## Zea mays Pyrophosphate--fructose 6-phosphate 1-phosphotransferase subunit alpha (PFP-ALPHA) [B7ZYR6]

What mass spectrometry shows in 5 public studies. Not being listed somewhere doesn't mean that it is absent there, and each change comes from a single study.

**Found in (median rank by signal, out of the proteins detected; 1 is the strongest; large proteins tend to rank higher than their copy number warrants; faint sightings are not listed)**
* root  no. 330 of 2200 (3 studies, 300 to 340)
* root (Zea mays with Herbaspirillum seropedicae)  no. 290 of 1000 (1 study)
* embryo  no. 820 of 1700 (1 study)